# BLP2 Putative acetyl-CoA carboxylase biotin-containing subunit in Arabidopsis thaliana

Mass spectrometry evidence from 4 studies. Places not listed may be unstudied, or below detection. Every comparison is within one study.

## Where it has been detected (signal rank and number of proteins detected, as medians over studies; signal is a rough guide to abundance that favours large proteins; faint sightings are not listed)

- seedling — no. 2500 of 6300 (2 studies, 1200 to 3800)

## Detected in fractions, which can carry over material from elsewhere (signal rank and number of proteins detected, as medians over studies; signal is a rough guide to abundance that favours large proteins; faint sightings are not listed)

- cell suspension culture, soluble fraction — no. 630 of 6000 (1 study)

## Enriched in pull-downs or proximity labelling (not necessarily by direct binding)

- streptavidin pull-downs from 7-day-old Arabidopsis thaliana seedlings expressing TurboID-Venus-ROP6 vs streptavidin pull-downs from 7-day-old Arabidopsis thaliana seedlings expressing TurboID-YFP | TurboID-ROP6 pull-down vs TurboID-YFP alone, both IAA-treated | 7.6× (n=3)